# TG 16:1_35:2

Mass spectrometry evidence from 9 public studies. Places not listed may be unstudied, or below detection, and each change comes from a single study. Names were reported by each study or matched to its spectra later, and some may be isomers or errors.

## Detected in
blood plasma (Homo sapiens)	3 studies
blood serum (Homo sapiens)	1 study
umbilical cord blood plasma (Homo sapiens)	1 study
MCF-7 cells (Homo sapiens)	1 study
T-47D cells (Homo sapiens)	1 study
A549 cells (Homo sapiens)	1 study
bone marrow-derived macrophages (Mus musculus)	1 study
liver (Mus musculus)	1 study

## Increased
bone marrow-derived macrophages from male C57BL/6J mice | acetylated LDL preload vs untreated | 5× (n=4)
bone marrow-derived macrophages from male C57BL/6J mice | TLR2 ligand (48 h) vs untreated | 2.6× (n=4)
bone marrow-derived macrophages from male C57BL/6J mice | TLR3 ligand (48 h) vs untreated | 13× (n=4)
bone marrow-derived macrophages from male C57BL/6J mice | TLR4 ligand (48 h) vs untreated | 24× (n=4); this study has 7 more such comparisons
bone marrow-derived macrophages differentiated in culture from C57BL/6J mice | TLR2 ligand (48 h) vs untreated | 4.1× (n=4)
bone marrow-derived macrophages differentiated in culture from C57BL/6J mice | TLR3 ligand (48 h) vs untreated | 7.5× (n=4)
bone marrow-derived macrophages differentiated in culture from C57BL/6J mice | TLR4 ligand (48 h) vs untreated | 6.6× (n=4)
bone marrow-derived macrophages differentiated in culture from C57BL/6J mice | TLR7 ligand (48 h) vs untreated | 11× (n=4)
bone marrow-derived macrophages differentiated in culture from C57BL/6J mice | TLR9 ligand (48 h) vs untreated | 4.9× (n=4)
bone marrow-derived macrophages from C57BL/6J mice | TLR2 ligand (48 h) vs untreated | 5.7× (n=4)
bone marrow-derived macrophages from C57BL/6J mice | TLR3 ligand (48 h) vs untreated | 18× (n=4)
bone marrow-derived macrophages from C57BL/6J mice | TLR4 ligand (48 h) vs untreated | 8.4× (n=4)
bone marrow-derived macrophages from C57BL/6J mice | TLR7 ligand (48 h) vs untreated | 17× (n=4); this study has 2 more such comparisons
bone marrow-derived macrophages from C57BL/6J mice, wild-type | interferon-gamma vs untreated | 4.3× (n=4)
bone marrow-derived macrophages from C57BL/6J mice, wild-type | TLR3 ligand vs untreated | 5.2× (n=4)
bone marrow-derived macrophages from C57BL/6J mice, wild-type | TLR4 ligand vs untreated | 4.2× (n=4)
bone marrow-derived macrophages from C57BL/6J mice, wild-type | TLR4 ligand plus interferon-gamma vs untreated | 5.7× (n=4); this study has 4 more such comparisons
liver of adult male mice | chronic 10% CCl4 vs olive oil control | 2× (n=6)
human MCF-7 breast cancer cells | giredestrant plus palbociclib (7 days) vs DMSO | 1.6× (n=4)

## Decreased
human T-47D breast cancer cells | giredestrant plus palbociclib (7 days) vs DMSO | 3× (n=4)